**P2RX2 – P2X purinoceptor 2, Homo sapiens**

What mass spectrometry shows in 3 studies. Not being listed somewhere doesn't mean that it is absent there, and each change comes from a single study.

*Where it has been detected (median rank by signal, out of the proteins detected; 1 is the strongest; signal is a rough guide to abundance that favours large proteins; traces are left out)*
- anus: #1600 of 2600 (1 study)
- cerebellum: #2700 of 3900 (1 study)

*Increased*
- day 17 of differentiation vs day 0 [human induced pluripotent stem cells differentiated into keratinocytes in culture]: quantified only in Day 17 (n=5)

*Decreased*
- iPSC 201B7 vs parental dermal fibroblasts [human induced pluripotent stem cells 201B7 vs human dermal fibroblasts HDF1388 in culture]: quantified only in Fibroblasts (n=3)